Protein content of human NOMO-1 acute monocytic leukemia cells (1 to 228 of 7753)

NOMO-1 is a catalogue human acute monocytic leukemia cell line carrying a KMT2A (MLL) gene rearrangement. Whole-cell lysates were measured in a study of knocking down ACSL4, an acyl-CoA synthetase that activates long-chain polyunsaturated fatty acids for incorporation into membrane lipids. ACSL4 knockdown and control cells are pooled here.

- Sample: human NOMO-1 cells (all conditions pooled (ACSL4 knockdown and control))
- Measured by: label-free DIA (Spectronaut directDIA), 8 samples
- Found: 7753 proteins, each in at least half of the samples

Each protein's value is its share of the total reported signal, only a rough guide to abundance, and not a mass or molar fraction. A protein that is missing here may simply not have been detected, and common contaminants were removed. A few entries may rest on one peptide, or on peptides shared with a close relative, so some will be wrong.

Rank,Gene,Accession,Name,Amount (%)
1,H4C1,P62805,Histone H4,6.2
2,ACTG1,P63261,"Actin, cytoplasmic 2",3.8
3,H2AC4/H2AC25,P04908,Histone H2A type 1-B/E,3.6
4,EEF1A1,P68104,Elongation factor 1-alpha 1,2.5
5,H3C15,Q71DI3,Histone H3.2,1.7
6,GAPDH,P04406,Glyceraldehyde-3-phosphate dehydrogenase,1.1
7,HSP90AB1,P08238,Heat shock protein HSP 90-beta,0.84
8,MDH2,P40926,"Malate dehydrogenase, mitochondrial",0.75
9,H1-2,P16403,Histone H1.2,0.69
10,TUBA1B,P68363,Tubulin alpha-1B chain,0.68
11,PFN1,P07737,Profilin-1,0.68
12,HNRNPA2B1,P22626,Heterogeneous nuclear ribonucleoproteins A2/B1,0.68
13,TUBB4B,P68371,Tubulin beta-4B chain,0.65
14,PKM,P14618,Pyruvate kinase PKM,0.64
15,PPIA,P62937,Peptidyl-prolyl cis-trans isomerase A,0.63
16,H2BC12L,P57053,Histone H2B type F-S,0.61
17,H1-5,P16401,Histone H1.5,0.6
18,ENO1,P06733,Alpha-enolase,0.6
19,HSPA8,P11142,Heat shock cognate 71 kDa protein,0.58
20,ALDOA,P04075,Fructose-bisphosphate aldolase A,0.54
21,MSN,P26038,Moesin,0.5
22,LCP1,P13796,Plastin-2,0.48
23,CFL1,P23528,Cofilin-1,0.47
24,HSP90AA1,P07900,Heat shock protein HSP 90-alpha,0.45
25,LDHA,P00338,L-lactate dehydrogenase A chain,0.44
26,TKT,P29401,Transketolase,0.41
27,ATP5F1A,P25705,"ATP synthase F(1) complex subunit alpha, mitochondrial",0.4
28,PRDX1,Q06830,Peroxiredoxin-1,0.37
29,EIF4A1,P60842,Eukaryotic initiation factor 4A-I,0.37
30,RAN,P62826,GTP-binding nuclear protein Ran,0.36
31,SLC25A5,P05141,ADP/ATP translocase 2,0.35
32,TUBB,P07437,Tubulin beta chain,0.35
33,GSTP1,P09211,Glutathione S-transferase P,0.35
34,RPS27A,P62979,Ubiquitin-ribosomal protein eS31 fusion protein,0.35
35,LDHB,P07195,L-lactate dehydrogenase B chain,0.34
36,ARHGDIB,P52566,Rho GDP-dissociation inhibitor 2,0.31
37,HNRNPC,P07910,Heterogeneous nuclear ribonucleoproteins C1/C2,0.31
38,NCL,P19338,Nucleolin,0.31
39,RDX,P35241,Radixin,0.31
40,HSPA1A/HSPA1B,P0DMV8,Heat shock 70 kDa protein 1A,0.3
41,HSP90B1,P14625,Endoplasmin,0.29
42,HMGB1,P09429,High mobility group protein B1,0.29
43,H2AZ1/H2AZ2,P0C0S5,Histone H2A.Z,0.28
44,YWHAB,P31946,14-3-3 protein beta/alpha,0.27
45,RPS14,P62263,Small ribosomal subunit protein uS11,0.27
46,ATP5F1B,P06576,"ATP synthase F(1) complex subunit beta, mitochondrial",0.26
47,RPS18,P62269,Small ribosomal subunit protein uS13,0.26
48,HNRNPU,Q00839,Heterogeneous nuclear ribonucleoprotein U,0.25
49,EEF2,P13639,Elongation factor 2,0.24
50,PGK1,P00558,Phosphoglycerate kinase 1,0.24
51,HSPD1,P10809,"60 kDa heat shock protein, mitochondrial",0.24
52,RPS25,P62851,Small ribosomal subunit protein eS25,0.24
53,HNRNPA1,P09651,Heterogeneous nuclear ribonucleoprotein A1,0.24
54,RPS3,P23396,Small ribosomal subunit protein uS3,0.23
55,PTMA,P06454,Prothymosin alpha,0.23
56,HSPB1,P04792,Heat shock protein beta-1,0.23
57,CTSD,P07339,Cathepsin D,0.22
58,H1-4,P10412,Histone H1.4,0.22
59,RPS16,P62249,Small ribosomal subunit protein uS9,0.22
60,NME2,P22392,Nucleoside diphosphate kinase B,0.21
61,ENO3,P13929,Beta-enolase,0.21
62,HSPE1,P61604,"10 kDa heat shock protein, mitochondrial",0.21
63,CLIC1,O00299,Chloride intracellular channel protein 1,0.21
64,CCT8,P50990,T-complex protein 1 subunit theta,0.19
65,YWHAG,P61981,14-3-3 protein gamma,0.19
66,HAS1,Q92839,Hyaluronan synthase 1,0.19
67,TALDO1,P37837,Transaldolase,0.18
68,CCT3,P49368,T-complex protein 1 subunit gamma,0.18
69,PCBP2,Q15366,Poly(rC)-binding protein 2,0.18
70,CAT,P04040,Catalase,0.18
71,ACTB,P60709,"Actin, cytoplasmic 1",0.17
72,HNRNPK,P61978,Heterogeneous nuclear ribonucleoprotein K,0.17
73,RPS13,P62277,Small ribosomal subunit protein uS15,0.17
74,RPL27A,P46776,Large ribosomal subunit protein uL15,0.17
75,PABPC1,P11940,Polyadenylate-binding protein 1,0.17
76,DDX39B,Q13838,Spliceosome RNA helicase DDX39B,0.17
77,RPL6,Q02878,Large ribosomal subunit protein eL6,0.17
78,RPS9,P46781,Small ribosomal subunit protein uS4,0.17
79,CA2,P00918,Carbonic anhydrase 2,0.16
80,TPI1,P60174,Triosephosphate isomerase,0.16
81,CORO1A,P31146,Coronin-1A,0.16
82,VDAC2,P45880,Non-selective voltage-gated ion channel VDAC2,0.16
83,YWHAE,P62258,14-3-3 protein epsilon,0.16
84,EEF1G,P26641,Elongation factor 1-gamma,0.16
85,GSTO1,P78417,Glutathione S-transferase omega-1,0.16
86,MDH1,P40925,"Malate dehydrogenase, cytoplasmic",0.16
87,RPL17,P18621,Large ribosomal subunit protein uL22,0.15
88,NPM1,P06748,Nucleophosmin,0.15
89,PGD,P52209,"6-phosphogluconate dehydrogenase, decarboxylating",0.15
90,SYNCRIP,O60506,Heterogeneous nuclear ribonucleoprotein Q,0.14
91,PHB2,Q99623,Prohibitin-2,0.14
92,HMGB2,P26583,High mobility group protein B2,0.14
93,MYH9,P35579,Myosin-9,0.14
94,TUFM,P49411,"Elongation factor Tu, mitochondrial",0.14
95,RPS2,P15880,Small ribosomal subunit protein uS5,0.14
96,RACK1,P63244,Small ribosomal subunit protein RACK1,0.14
97,CCT6A,P40227,T-complex protein 1 subunit zeta,0.14
98,RAB7A,P51149,Ras-related protein Rab-7a,0.14
99,DDX5,P17844,Probable ATP-dependent RNA helicase DDX5,0.13
100,RPSA,P08865,Small ribosomal subunit protein uS2,0.13
101,RPL14,P50914,Large ribosomal subunit protein eL14,0.13
102,RPN1,P04843,Dolichyl-diphosphooligosaccharide--protein glycosyltransferase subunit 1,0.13
103,EFTUD2,Q15029,116 kDa U5 small nuclear ribonucleoprotein component,0.13
104,PHB1,P35232,Prohibitin 1,0.13
105,RPS4X,P62701,"Small ribosomal subunit protein eS4, X isoform",0.13
106,PKLR,P30613,Pyruvate kinase PKLR,0.13
107,RPS15A,P62244,Small ribosomal subunit protein uS8,0.13
108,PRDX6,P30041,Peroxiredoxin-6,0.13
109,YBX1,P67809,Y-box-binding protein 1,0.13
110,ARF3,P61204,ADP-ribosylation factor 3,0.13
111,RPL7,P18124,Large ribosomal subunit protein uL30,0.13
112,ANXA5,P08758,Annexin A5,0.13
113,RAC2,P15153,Ras-related C3 botulinum toxin substrate 2,0.13
114,XRCC5,P13010,X-ray repair cross-complementing protein 5,0.13
115,YWHAZ,P63104,14-3-3 protein zeta/delta,0.12
116,HNRNPD,Q14103,Heterogeneous nuclear ribonucleoprotein D0,0.12
117,RPS3A,P61247,Small ribosomal subunit protein eS1,0.12
118,SET,Q01105,Protein SET,0.12
119,MACROH2A1,O75367,Core histone macro-H2A.1,0.12
120,XRCC6,P12956,X-ray repair cross-complementing protein 6,0.12
121,HMGA1,P17096,High mobility group protein HMG-I/HMG-Y,0.12
122,RPL27,P61353,Large ribosomal subunit protein eL27,0.12
123,HSPA5,P11021,Endoplasmic reticulum chaperone BiP,0.12
124,RPS8,P62241,Small ribosomal subunit protein eS8,0.12
125,RPL26,P61254,Large ribosomal subunit protein uL24,0.12
126,HSPA9,P38646,"Stress-70 protein, mitochondrial",0.12
127,TARS1,P26639,"Threonine--tRNA ligase 1, cytoplasmic",0.12
128,SHMT2,P34897,"Serine hydroxymethyltransferase, mitochondrial",0.12
129,DHX9,Q08211,ATP-dependent RNA helicase A,0.12
130,P4HB,P07237,Protein disulfide-isomerase,0.12
131,HSPH1,Q92598,Heat shock protein 105 kDa,0.12
132,ARPC4,P59998,Actin-related protein 2/3 complex subunit 4,0.12
133,RPL35,P42766,Large ribosomal subunit protein uL29,0.11
134,RUVBL2,Q9Y230,RuvB-like 2,0.11
135,EEF1D,P29692,Elongation factor 1-delta,0.11
136,RPS20,P60866,Small ribosomal subunit protein uS10,0.11
137,CAP1,Q01518,Adenylyl cyclase-associated protein 1,0.11
138,LMNB1,P20700,Lamin-B1,0.11
139,EIF5A,P63241,Eukaryotic translation initiation factor 5A-1,0.11
140,HNRNPH1,P31943,Heterogeneous nuclear ribonucleoprotein H,0.11
141,LRRC59,Q96AG4,Leucine-rich repeat-containing protein 59,0.11
142,CHST11,Q9NPF2,Carbohydrate sulfotransferase 11,0.11
143,SLC25A3,Q00325,Solute carrier family 25 member 3,0.11
144,RPS7,P62081,Small ribosomal subunit protein eS7,0.11
145,RAC1,P63000,Ras-related C3 botulinum toxin substrate 1,0.11
146,TCP1,P17987,T-complex protein 1 subunit alpha,0.11
147,RPL18,Q07020,Large ribosomal subunit protein eL18,0.11
148,HNRNPDL,O14979,Heterogeneous nuclear ribonucleoprotein D-like,0.1
149,CCT4,P50991,T-complex protein 1 subunit delta,0.1
150,RPS10,P46783,Small ribosomal subunit protein eS10,0.1
151,SERBP1,Q8NC51,SERPINE1 mRNA-binding protein 1,0.1
152,CCT7,Q99832,T-complex protein 1 subunit eta,0.1
153,AK2,P54819,"Adenylate kinase 2, mitochondrial",0.1
154,RPL23A,P62750,Large ribosomal subunit protein uL23,0.1
155,RPL7A,P62424,Large ribosomal subunit protein eL8,0.1
156,RPL31,P62899,Large ribosomal subunit protein eL31,0.1
157,RPS23,P62266,Small ribosomal subunit protein uS12,0.1
158,RPS6,P62753,Small ribosomal subunit protein eS6,0.1
159,SNRPD2,P62316,Small nuclear ribonucleoprotein Sm D2,0.099
160,CANX,P27824,Calnexin,0.098
161,AHCY,P23526,Adenosylhomocysteinase,0.097
162,PGAM1,P18669,Phosphoglycerate mutase 1,0.096
163,DARS1,P14868,"Aspartate--tRNA ligase, cytoplasmic",0.096
164,RBMX,P38159,"RNA-binding motif protein, X chromosome",0.096
165,RPL29,P47914,Large ribosomal subunit protein eL29,0.096
166,PDIA3,P30101,Protein disulfide-isomerase A3,0.095
167,RPL13A,P40429,Large ribosomal subunit protein uL13,0.095
168,GTF3C4,Q9UKN8,General transcription factor 3C polypeptide 4,0.095
169,VCP,P55072,Transitional endoplasmic reticulum ATPase,0.094
170,HNRNPM,P52272,Heterogeneous nuclear ribonucleoprotein M,0.093
171,RPL23,P62829,Large ribosomal subunit protein uL14,0.093
172,TMPO,P42166,"Lamina-associated polypeptide 2, isoform alpha",0.092
173,HADHB,P55084,"Trifunctional enzyme subunit beta, mitochondrial",0.092
174,SRSF6,Q13247,Serine/arginine-rich splicing factor 6,0.092
175,PA2G4,Q9UQ80,Proliferation-associated protein 2G4,0.09
176,RPL4,P36578,Large ribosomal subunit protein uL4,0.09
177,SRSF7,Q16629,Serine/arginine-rich splicing factor 7,0.089
178,H2BC20P/H2BC19P,Q6DN03,Putative histone H2B type 2-C,0.089
179,CCT2,P78371,T-complex protein 1 subunit beta,0.088
180,IER5,Q5VY09,Immediate early response gene 5 protein,0.087
181,RPL22,P35268,Large ribosomal subunit protein eL22,0.087
182,RPL12,P30050,Large ribosomal subunit protein uL11,0.086
183,ALDOC,P09972,Fructose-bisphosphate aldolase C,0.086
184,GMPS,P49915,GMP synthase [glutamine-hydrolyzing],0.085
185,SFPQ,P23246,"Splicing factor, proline- and glutamine-rich",0.084
186,MTHFD1,P11586,"C-1-tetrahydrofolate synthase, cytoplasmic",0.084
187,LRPPRC,P42704,"Leucine-rich PPR motif-containing protein, mitochondrial",0.084
188,GNB2,P62879,Guanine nucleotide-binding protein G(I)/G(S)/G(T) subunit beta-2,0.084
189,WDR1,O75083,WD repeat-containing protein 1,0.083
190,SRSF1,Q07955,Serine/arginine-rich splicing factor 1,0.083
191,MCM3,P25205,DNA replication licensing factor MCM3,0.083
192,PTBP1,P26599,Polypyrimidine tract-binding protein 1,0.082
193,PRKDC,P78527,DNA-dependent protein kinase catalytic subunit,0.082
194,RUVBL1,Q9Y265,RuvB-like 1,0.082
195,GSR,P00390,"Glutathione reductase, mitochondrial",0.081
196,U2AF1,Q01081,Splicing factor U2AF 35 kDa subunit,0.081
197,ACTN1,P12814,Alpha-actinin-1,0.081
198,PDIA6,Q15084,Protein disulfide-isomerase A6,0.081
199,SLC25A6,P12236,ADP/ATP translocase 3,0.08
200,CLTC,Q00610,Clathrin heavy chain 1,0.08
201,UBE2V1,Q13404,Ubiquitin-conjugating enzyme E2 variant 1,0.077
202,PCBP1,Q15365,Poly(rC)-binding protein 1,0.077
203,RPS28,P62857,Small ribosomal subunit protein eS28,0.077
204,NONO,Q15233,Non-POU domain-containing octamer-binding protein,0.077
205,RPL8,P62917,Large ribosomal subunit protein uL2,0.077
206,ATP5F1C,P36542,"ATP synthase F(1) complex subunit gamma, mitochondrial",0.077
207,RPL15,P61313,Large ribosomal subunit protein eL15,0.077
208,CS,O75390,"Citrate synthase, mitochondrial",0.076
209,ATP5PO,P48047,"ATP synthase peripheral stalk subunit OSCP, mitochondrial",0.076
210,ARHGDIA,P52565,Rho GDP-dissociation inhibitor 1,0.076
211,VDAC1,P21796,Non-selective voltage-gated ion channel VDAC1,0.076
212,TRAP1,Q12931,"Heat shock protein 75 kDa, mitochondrial",0.075
213,TAF15,Q92804,TATA-binding protein-associated factor 2N,0.075
214,RPS11,P62280,Small ribosomal subunit protein uS17,0.075
215,RPL24,P83731,Large ribosomal subunit protein eL24,0.075
216,RPL11,P62913,Large ribosomal subunit protein uL5,0.075
217,CALR,P27797,Calreticulin,0.074
218,IMPDH2,P12268,Inosine-5'-monophosphate dehydrogenase 2,0.074
219,RPL10A,P62906,Large ribosomal subunit protein uL1,0.074
220,RPLP0,P05388,Large ribosomal subunit protein uL10,0.074
221,H3-7,Q5TEC6,Histone H3-7,0.073
222,SRSF3,P84103,Serine/arginine-rich splicing factor 3,0.073
223,UBE2N,P61088,Ubiquitin-conjugating enzyme E2 N,0.073
224,ERP29,P30040,Endoplasmic reticulum resident protein 29,0.072
225,TUBB2A,Q13885,Tubulin beta-2A chain,0.072
226,ARPC1B,O15143,Actin-related protein 2/3 complex subunit 1B,0.072
227,ACADVL,P49748,"Very long-chain specific acyl-CoA dehydrogenase, mitochondrial",0.072
228,RPS19,P39019,Small ribosomal subunit protein eS19,0.072

Besides histones, actin and glycolytic enzymes, leukocyte-type cytoskeletal and signalling proteins such as plastin-2, moesin and Rho GDP-dissociation inhibitor 2 rank high, fitting the blood-cell origin of the line.